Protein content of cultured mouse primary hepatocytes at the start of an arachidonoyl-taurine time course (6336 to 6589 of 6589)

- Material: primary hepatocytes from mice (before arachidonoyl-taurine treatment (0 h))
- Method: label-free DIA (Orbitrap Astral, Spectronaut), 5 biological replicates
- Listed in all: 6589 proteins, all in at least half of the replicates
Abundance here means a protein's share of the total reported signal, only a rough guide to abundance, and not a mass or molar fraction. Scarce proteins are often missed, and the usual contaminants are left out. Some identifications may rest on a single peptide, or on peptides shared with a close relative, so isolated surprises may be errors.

Damage-control phosphatase ARMT1 (Armt1): 1.4 ppm; Ribonuclease 3 (Drosha): 1.4 ppm; Mpv17-like protein (Mpv17l): 1.4 ppm, seen in 3 of 5; Microspherule protein 1 (Mcrs1): 1.3 ppm, seen in 4 of 5; E3 ubiquitin-protein ligase MGRN1 (Mgrn1): 1.3 ppm, seen in 3 of 5; E3 ubiquitin-protein ligase ARIH1 (Arih1): 1.3 ppm; Zinc finger protein 48 (Znf48): 1.3 ppm, seen in 4 of 5; WD repeat-containing protein 70 (Wdr70): 1.3 ppm; Protransforming growth factor alpha (Tgfa): 1.3 ppm; Beta-1,3-galactosyltransferase 1 (B3galt1): 1.3 ppm; Nucleus accumbens-associated protein 2 (Nacc2): 1.3 ppm, seen in 4 of 5; Protein FAM234B (Fam234b): 1.3 ppm; Histone acetyltransferase p300 (Ep300): 1.3 ppm; Ral guanine nucleotide dissociation stimulator-like 3 (Rgl3): 1.3 ppm; Protrudin (Zfyve27): 1.3 ppm; GTP-binding protein 1 (Gtpbp1): 1.3 ppm; 1-phosphatidylinositol 4,5-bisphosphate phosphodiesterase beta-1 (Plcb1): 1.3 ppm; Vacuolar protein sorting-associated protein 26C (Vps26c): 1.3 ppm; TERF1-interacting nuclear factor 2 (Tinf2): 1.3 ppm; Signal-induced proliferation-associated 1-like protein 3 (Sipa1l3): 1.3 ppm; Tether containing UBX domain for GLUT4 (Aspscr1): 1.3 ppm; Complement component C9 (C9): 1.3 ppm; WD repeat-containing protein 7 (Wdr7): 1.3 ppm.
Ubiquitin domain-containing protein 1 (Ubtd1): 1.3 ppm, seen in 3 of 5; Lysine-specific demethylase 3A (Kdm3a): 1.3 ppm; Prostaglandin F2 receptor negative regulator (Ptgfrn): 1.3 ppm; Ig lambda-1 chain C region (Iglc1): 1.3 ppm; E3 ubiquitin-protein ligase SHPRH (Shprh): 1.3 ppm; E3 ubiquitin-protein ligase ARIH2 (Arih2): 1.3 ppm; Paladin (Pald1): 1.3 ppm; Centrosomal protein of 131 kDa (Cep131): 1.3 ppm; Metallophosphoesterase 1 (Mppe1): 1.3 ppm; Angiopoietin-like protein 8 (Angptl8): 1.3 ppm; Coiled-coil domain-containing protein 141 (Ccdc141): 1.3 ppm; Rho GTPase-activating protein 32 (Arhgap32): 1.2 ppm; DNA excision repair protein ERCC-5 (Ercc5): 1.2 ppm; DNA replication licensing factor MCM7 (Mcm7): 1.2 ppm; Spastin (Spast): 1.2 ppm; Centrosomal protein of 85 kDa-like (Cep85l): 1.2 ppm; Histone-lysine N-methyltransferase EZH1 (Ezh1): 1.2 ppm; Leucine repeat adapter protein 25 (Fam89b): 1.2 ppm, seen in 4 of 5; Spermatogenesis-defective protein 39 homolog (Vipas39): 1.2 ppm; Mitogen-activated protein kinase 8 (Mapk8): 1.2 ppm, seen in 4 of 5; Transcription initiation factor TFIID subunit 13 (Taf13): 1.2 ppm; Histone-lysine N-methyltransferase NSD2 (Nsd2): 1.2 ppm, seen in 4 of 5; LYR motif-containing protein 1 (Lyrm1): 1.2 ppm.
Pleckstrin homology domain-containing family O member 2 (Plekho2): 1.2 ppm; TBC1 domain family member 17 (Tbc1d17): 1.2 ppm; Tetratricopeptide repeat protein 9C (Ttc9c): 1.2 ppm; Sterol regulatory element-binding protein 2 (Srebf2): 1.2 ppm; Protein fem-1 homolog B (Fem1b): 1.2 ppm; Anaphase-promoting complex subunit 5 (Anapc5): 1.2 ppm; 26S proteasome non-ATPase regulatory subunit 10 (Psmd10): 1.2 ppm; Probable helicase senataxin (Setx): 1.2 ppm; Transmembrane 6 superfamily member 2 (Tm6sf2): 1.2 ppm; MISP family member 3 (Misp3): 1.2 ppm, seen in 3 of 5; Prolargin (Prelp): 1.2 ppm; Nuclear receptor coactivator 2 (Ncoa2): 1.2 ppm; SUZ RNA-binding domain-containing (Szrd1): 1.2 ppm; High affinity cAMP-specific and IBMX-insensitive 3',5'-cyclic phosphodiesterase 8A (Pde8a): 1.2 ppm; Alpha-internexin (Ina): 1.2 ppm, seen in 3 of 5; Melanocortin-2 receptor accessory protein (Mrap): 1.2 ppm, seen in 4 of 5; Protein deacetylase HDAC6 (Hdac6): 1.2 ppm; Nuclear receptor coactivator 3 (Ncoa3): 1.2 ppm; Phosphatidylinositol 3-kinase regulatory subunit alpha (Pik3r1): 1.2 ppm; Mitotic deacetylase associated SANT domain protein (Mideas): 1.2 ppm; Calmodulin-regulated spectrin-associated protein 2 (Camsap2): 1.2 ppm; Protein kinase C epsilon type (Prkce): 1.2 ppm; RAB11-binding protein RELCH (Relch): 1.2 ppm.
DDB1- and CUL4-associated factor 5 (Dcaf5): 1.2 ppm; Methylated-DNA--protein-cysteine methyltransferase (Mgmt): 1.2 ppm; Serine/threonine-protein kinase Nek7 (Nek7): 1.2 ppm, seen in 3 of 5; Protein PAT1 homolog 1 (Patl1): 1.2 ppm; Small integral membrane protein 10 like 1 (Smim10l1): 1.2 ppm, seen in 4 of 5; Cerebral cavernous malformations protein 2 homolog (Ccm2): 1.1 ppm; Serine/threonine-protein phosphatase 4 regulatory subunit 3B (Ppp4r3b): 1.1 ppm; Transcription elongation factor 1 homolog (Elof1): 1.1 ppm, seen in 4 of 5; Neurochondrin (Ncdn): 1.1 ppm; Kinesin-like protein KIFC3 (Kifc3): 1.1 ppm; Large neutral amino acids transporter small subunit 4 (Slc43a2): 1.1 ppm; Proline and serine-rich protein 2 (Proser2): 1.1 ppm, seen in 4 of 5; Ubiquitin carboxyl-terminal hydrolase MINDY-2 (Mindy2): 1.1 ppm; Dedicator of cytokinesis protein 5 (Dock5): 1.1 ppm; Melanoma-associated antigen D1 (Maged1): 1.1 ppm; Glucose-6-phosphate exchanger SLC37A2 (Slc37a2): 1.1 ppm; RNA-binding motif protein, X-linked 2 (Rbmx2): 1.1 ppm; Macrophage-capping protein (Capg): 1.1 ppm, seen in 4 of 5; Sorting nexin-33 (Snx33): 1.1 ppm; Centrosomal protein 192 (Cep192): 1.1 ppm; High mobility group protein 20A (Hmg20a): 1.1 ppm; Cytoplasmic polyadenylation element-binding protein 4 (Cpeb4): 1.1 ppm; Adenylyltransferase and sulfurtransferase MOCS3 (Mocs3): 1.1 ppm.
BTB/POZ domain-containing protein KCTD5 (Kctd5): 1.1 ppm, seen in 4 of 5; Phosphatidate phosphatase LPIN1 (Lpin1): 1.1 ppm; Tuberin (Tsc2): 1.1 ppm; U11/U12 small nuclear ribonucleoprotein 35 kDa protein (Snrnp35): 1.1 ppm; Nuclear transcription factor Y subunit alpha (Nfya): 1.1 ppm, seen in 3 of 5; ATPase family AAA domain-containing protein 2 (Atad2): 1.1 ppm; Sphingomyelin phosphodiesterase 3 (Smpd3): 1.1 ppm; GDP-fucose protein O-fucosyltransferase 4 (Fut11): 1.1 ppm; Interferon regulatory factor 2 (Irf2): 1.1 ppm; Carboxypeptidase E (Cpe): 1.1 ppm; BEN domain-containing protein 3 (Bend3): 1.1 ppm; Retinoblastoma-like protein 2 (Rbl2): 1.1 ppm; Germ cell-less protein-like 1 (Gmcl1): 1.1 ppm, seen in 3 of 5; Bifunctional heparan sulfate N-deacetylase/N-sulfotransferase 2 (Ndst2): 1.1 ppm; Nitric oxide synthase 3 (Nos3): 1 ppm; UPF0547 protein C16orf87 homolog (Q9CR55): 1 ppm; Vezatin (Vezt): 1 ppm; Insulin-like growth factor-binding protein 3 receptor (Tmem219): 1 ppm, seen in 3 of 5; Ectonucleoside triphosphate diphosphohydrolase 2 (Entpd2): 1 ppm; Survival motor neuron protein (Smn1): 1 ppm, seen in 4 of 5; Arginine/serine-rich coiled-coil protein 2 (Rsrc2): 1 ppm; Arfaptin-2 (Arfip2): 1 ppm; Ribonuclease H2 subunit A (Rnaseh2a): 1 ppm.
Myoferlin (Myof): 1 ppm, seen in 3 of 5; Unconventional myosin-IXb (Myo9b): 1 ppm; ADP-ribosylation factor-like protein 6 (Arl6): 1 ppm; Eukaryotic translation initiation factor 4E transporter (Eif4enif1): 1 ppm; Telomerase-binding protein EST1A (Smg6): 1 ppm; SLIT-ROBO Rho GTPase-activating protein 2 (Srgap2): 1 ppm; C-X-C motif chemokine 9 (Cxcl9): 1 ppm; Nuclear distribution protein nudE-like 1 (Ndel1): 1 ppm, seen in 3 of 5; Small integral membrane protein 19 (Smim19): 1 ppm, seen in 3 of 5; Histone-lysine N-methyltransferase 2B (Kmt2b): 0.99 ppm; Cyclin-dependent kinase inhibitor 1B (Cdkn1b): 0.99 ppm, seen in 4 of 5; YY1-associated factor 2 (Yaf2): 0.99 ppm; Spermatogenesis-associated protein 13 (Spata13): 0.99 ppm; AP-4 complex subunit beta-1 (Ap4b1): 0.99 ppm, seen in 4 of 5; Integrin-linked kinase-associated serine/threonine phosphatase 2C (Ilkap): 0.99 ppm; Diacylglycerol kinase delta (Dgkd): 0.99 ppm, seen in 4 of 5; E3 ubiquitin-protein ligase Mdm2 (Mdm2): 0.98 ppm; Beta-2 adrenergic receptor (Adrb2): 0.98 ppm; INO80 complex subunit B (Ino80b): 0.98 ppm; Bridge-like lipid transfer protein family member 1 (Bltp1): 0.98 ppm; Ras-related protein Rab-34 (Rab34): 0.97 ppm; Type-1 angiotensin II receptor A (Agtr1a/Agtr1b): 0.97 ppm; Histone-lysine N-methyltransferase, H3 lysine-36 specific (Nsd1): 0.97 ppm.
E3 ubiquitin-protein ligase RLIM (Rlim): 0.97 ppm; WD repeat domain phosphoinositide-interacting protein 4 (Wdr45): 0.97 ppm, seen in 4 of 5; DNA-3-methyladenine glycosylase (Mpg): 0.96 ppm; Predicted gene 14391 (Gm6710): 0.96 ppm, seen in 4 of 5; KAT8 regulatory NSL complex subunit 1 (Kansl1): 0.95 ppm; Mitogen-activated protein kinase 14 (Mapk14): 0.95 ppm; Forkhead box protein J3 (Foxj3): 0.94 ppm, seen in 3 of 5; Stathmin (Stmn1): 0.94 ppm; Cell surface glycoprotein MUC18 (Mcam): 0.93 ppm, seen in 4 of 5; Importin-8 (Ipo8): 0.93 ppm, seen in 4 of 5; Receptor-type tyrosine-protein phosphatase gamma (Ptprg): 0.93 ppm; Ubiquitin-protein ligase E3A (Ube3a): 0.92 ppm; Proteasome activator complex subunit 4 (Psme4): 0.92 ppm; GON-4-like protein (Gon4l): 0.91 ppm; TATA box-binding protein-associated factor RNA polymerase I subunit C (Taf1c): 0.9 ppm, seen in 4 of 5; E3 ubiquitin-protein ligase RNF135 (Rnf135): 0.89 ppm; Integrator complex assembly factor BRAT1 (Brat1): 0.89 ppm; CapZ-interacting protein (Rcsd1): 0.88 ppm; Tyrosine-protein phosphatase non-receptor type 12 (Ptpn12): 0.87 ppm; Histone acetyltransferase KAT8 (Kat8): 0.87 ppm; TBC1 domain family member 2B (Tbc1d2b): 0.86 ppm; FYN-binding protein 1 (Fyb1): 0.86 ppm; tRNA (guanine(6)-N(2))-methyltransferase THUMP3 (Thumpd3): 0.85 ppm.
Neurofilament light polypeptide (Nefl): 0.85 ppm, seen in 3 of 5; Glutamine and serine-rich protein 1 (Qser1): 0.85 ppm; Protein kinase C beta type (Prkcb): 0.85 ppm; E3 ubiquitin-protein ligase TRIM41 (Trim41): 0.85 ppm, seen in 4 of 5; Formin-like protein 3 (Fmnl3): 0.84 ppm; Biogenesis of lysosome-related organelles complex 1 subunit 6 (Bloc1s6): 0.84 ppm; Rho guanine nucleotide exchange factor 5 (Arhgef5): 0.84 ppm; GTPase IMAP family member 1 (Gimap1): 0.83 ppm, seen in 4 of 5; Zinc finger protein 629 (Znf629): 0.83 ppm; Transforming growth factor-beta receptor-associated protein 1 (Tgfbrap1): 0.82 ppm, seen in 4 of 5; Tubulin polymerization-promoting protein (Tppp): 0.82 ppm, seen in 4 of 5; Sterol regulatory element-binding protein 1 (Srebf1): 0.82 ppm; Glucagon receptor (Gcgr): 0.81 ppm; Bridge-like lipid transfer protein family member 2 (Bltp2): 0.81 ppm; Proteasome assembly chaperone 3 (Psmg3): 0.81 ppm, seen in 4 of 5; Major facilitator superfamily domain-containing protein 10 (Mfsd10): 0.81 ppm, seen in 3 of 5; Zinc finger homeobox protein 3 (Zfhx3): 0.81 ppm; Inositol hexakisphosphate kinase 1 (Ip6k1): 0.8 ppm, seen in 4 of 5; Erythroid differentiation-related factor 1 (Edrf1): 0.8 ppm; Zinc finger protein 407 (Zfp407): 0.8 ppm; Purkinje cell protein 4-like protein 1 (Pcp4l1): 0.8 ppm; Zinc finger matrin-type protein 5 (Zmat5): 0.8 ppm; Histone H2A.J (H2aj): 0.8 ppm.
SPARC-related modular calcium-binding protein 1 (Smoc1): 0.79 ppm, seen in 4 of 5; Thrombospondin-1 (Thbs1): 0.78 ppm; Integrator complex assembly factor WDR73 (Wdr73): 0.77 ppm; Kelch domain-containing protein 10 (Klhdc10): 0.77 ppm; N-alpha-acetyltransferase 10 (Naa10): 0.77 ppm, seen in 4 of 5; SIN3-HDAC complex-associated factor (Sinhcaf): 0.77 ppm, seen in 4 of 5; GPN-loop GTPase 1 (Gpn1): 0.77 ppm; Immunoglobulin kappa chain variable 8-27 (Igkv8-27): 0.77 ppm, seen in 3 of 5; Endothelial cell-specific molecule 1 (Esm1): 0.76 ppm; Protein FAM32A (Fam32a): 0.76 ppm, seen in 4 of 5; Tumor necrosis factor receptor superfamily member 5 (Cd40): 0.76 ppm; RING finger protein 214 (Rnf214): 0.76 ppm, seen in 4 of 5; Thymosin beta-4 (Tmsb4x): 0.76 ppm, seen in 3 of 5; Bone morphogenetic protein 8B (Bmp8b): 0.75 ppm, seen in 4 of 5; Dynein light chain Tctex-type 1 (Dynlt1): 0.75 ppm, seen in 3 of 5; Apoptosis-associated speck-like protein containing a CARD (Pycard): 0.74 ppm, seen in 4 of 5; Importin-11 (Ipo11): 0.74 ppm, seen in 4 of 5; Vacuolar protein sorting-associated protein 37A (Vps37a): 0.73 ppm, seen in 4 of 5; 4-hydroxybenzoate polyprenyltransferase, mitochondrial (Coq2): 0.73 ppm; Krueppel-like factor 12 (Klf12): 0.73 ppm, seen in 3 of 5; Zinc finger protein 652 (Znf652): 0.72 ppm; Nestin (Nes): 0.71 ppm, seen in 4 of 5; TBC1 domain family member 1 (Tbc1d1): 0.7 ppm.
Ankyrin repeat domain-containing protein 33B (Ankrd33b): 0.7 ppm; Putative RNA-binding protein 15B (Rbm15b): 0.7 ppm; SAM and SH3 domain-containing protein 1 (Sash1): 0.69 ppm; Transducin-like enhancer protein 3 (Tle3): 0.69 ppm, seen in 4 of 5; Elongator complex protein 4 (Elp4): 0.69 ppm; Transcription factor Sp4 (Sp4): 0.69 ppm; Iron-responsive element-binding protein 2 (Ireb2): 0.68 ppm, seen in 4 of 5; Protein cereblon (Crbn): 0.68 ppm, seen in 4 of 5; Trans-L-3-hydroxyproline dehydratase (L3hypdh): 0.67 ppm, seen in 4 of 5; Autophagy-related protein 13 (Atg13): 0.65 ppm; Protein FosB (Fosb): 0.65 ppm; Choline/ethanolamine transporter FLVCR2 (Flvcr2): 0.64 ppm; Autophagy-related protein 2 homolog A (Atg2a): 0.63 ppm, seen in 4 of 5; Monocarboxylate transporter 7 (Slc16a6): 0.62 ppm; Ubiquitin carboxyl-terminal hydrolase 34 (Usp34): 0.62 ppm; ATP-dependent DNA helicase Q5 (Recql5): 0.62 ppm, seen in 4 of 5; Dol-P-Man:Man(5)GlcNAc(2)-PP-Dol alpha-1,3-mannosyltransferase (Alg3): 0.62 ppm; Yae1 domain containing 1 (Yae1d1): 0.61 ppm, seen in 4 of 5; Kelch domain-containing protein 4 (Klhdc4): 0.6 ppm; GTPase IMAP family member 8 (Gimap8): 0.57 ppm; DNA-directed RNA polymerase III subunit RPC9 (Crcp): 0.57 ppm; Small acidic protein (Smap): 0.56 ppm; Peroxisome proliferator-activated receptor gamma coactivator-related protein 1 (Pprc1): 0.56 ppm, seen in 4 of 5.
Dedicator of cytokinesis protein 11 (Dock11): 0.55 ppm, seen in 3 of 5; Zinc finger protein 740 (Znf740): 0.55 ppm, seen in 3 of 5; PHD finger protein 12 (Phf12): 0.54 ppm; Serine/threonine-protein kinase tousled-like 1 (Tlk1): 0.52 ppm; Zinc finger protein 276 (Znf276): 0.52 ppm; Actin filament-associated protein 1 (Afap1): 0.51 ppm, seen in 3 of 5; DCN1-like protein 5 (Dcun1d5): 0.5 ppm; E2F-associated phosphoprotein (Eapp): 0.5 ppm, seen in 4 of 5; Ras-related protein Rab-3A (Rab3a): 0.49 ppm, seen in 4 of 5; [F-actin]-monooxygenase MICAL3 (Mical3): 0.48 ppm, seen in 4 of 5; Heme transporter HRG1 (Slc48a1): 0.46 ppm; E3 ubiquitin-protein ligase RNF25 (Rnf25): 0.46 ppm, seen in 3 of 5; Perilipin-5 (Plin5): 0.45 ppm; tRNA-specific adenosine deaminase 1 (Adat1): 0.39 ppm, seen in 3 of 5; Axonemal dynein light intermediate polypeptide 1 (Dnali1): 0.34 ppm; Transmembrane protein 51 (Tmem51): 0.33 ppm; AN1-type zinc finger protein 5 (Zfand5): 0.31 ppm; Zinc finger protein 266 (Zfp266): 0.31 ppm, seen in 3 of 5; Nuclear receptor-interacting protein 1 (Nrip1): 0.3 ppm, seen in 4 of 5; Small integral membrane protein 14 (Smim14): 0.29 ppm, seen in 3 of 5; Protein cramped-like (Cramp1): 0.26 ppm, seen in 4 of 5; A disintegrin and metalloproteinase with thrombospondin motifs 1 (Adamts1): 0.24 ppm, seen in 3 of 5; Mitogen-activated protein kinase kinase kinase 1 (Map3k1): 0.22 ppm, seen in 4 of 5.
Disintegrin and metalloproteinase domain-containing protein 23 (Adam23): 0.21 ppm, seen in 3 of 5.